ARFIP1 – ADP ribosylation factor interacting protein 1 in Sus scrofa [A0A287A4N1]

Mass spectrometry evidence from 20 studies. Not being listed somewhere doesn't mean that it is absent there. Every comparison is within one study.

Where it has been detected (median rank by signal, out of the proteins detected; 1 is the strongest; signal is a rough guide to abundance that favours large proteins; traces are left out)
  oocytes | rank 13 of 1700 (1 study)
  pancreatic ductal organoids | rank 780 of 8300 (1 study)
  duodenum | rank 610 of 3500 (1 study)
  ileum | rank 630 of 3300 (1 study)
  pancreas | rank 1200 of 6500 (2 studies, 1000 to 1300)
  anterior pituitary cells | rank 1300 of 6400 (1 study)
  distal colon | rank 920 of 3200 (1 study)
  cecum | rank 1000 of 3500 (1 study)
  pituitary gland | rank 1400 of 6400 (1 study)
  endometrium | rank 1300 of 5100 (1 study)
  stomach pylorus | rank 1100 of 3000 (1 study)
  proximal colon | rank 1300 of 3500 (1 study)
  jejunum | rank 1300 of 3500 (1 study)
  lung | rank 1600 of 4600 (1 study)
  lung lower lobe | rank 1400 of 3200 (1 study)
  IPEC-J2 cells | rank 1100 of 2000 (1 study)
  lung upper lobe | rank 1300 of 2900 (1 study)
  lung | rank 1600 of 4200 (2 studies, 1300 to 2000)
  liver | rank 1900 of 5600 (1 study)
  granulosa cells | rank 1700 of 4300 (1 study)
  peripheral blood mononuclear cells | rank 1400 of 2800 (1 study)
  IPEC-J2 cells (Sus scrofa with Salmonella enterica) | rank 1300 of 2100 (1 study)
  kidney | rank 1600 of 3300 (1 study)
  airway leukocytes | rank 1400 of 2400 (1 study)
  stomach fundus | rank 1400 of 2400 (1 study)
  left atrium | rank 2200 of 5200 (1 study)
  left ventricle | rank 2200 of 5000 (1 study)
  right atrium | rank 2400 of 5200 (1 study)
  right ventricle | rank 2400 of 5000 (1 study)
  longissimus dorsi muscle | rank 2600 of 5100 (1 study)

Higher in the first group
  skeletal muscle (tibialis cranialis) of 3.5-month-old pigs; Duchenne muscular dystrophy model (DMD exon 52 deletion) vs wild type: 1.9× (n=3)

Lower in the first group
  longissimus dorsi muscle of small-body Lijiang pigs; 6 months vs 0 months old, small-body Lijiang pigs: 1.5× (n=3)